Title: Daphnia magna Chymotrypsin-C (APZ42_018880) [A0A164YWH9]

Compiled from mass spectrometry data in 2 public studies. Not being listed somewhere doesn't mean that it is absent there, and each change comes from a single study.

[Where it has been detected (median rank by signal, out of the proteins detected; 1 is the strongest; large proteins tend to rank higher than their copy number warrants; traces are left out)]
  whole organism — #1500 of 2300 (1 study)
  whole body — #2200 of 4400 (1 study)
  gut — #3000 of 5000 (1 study)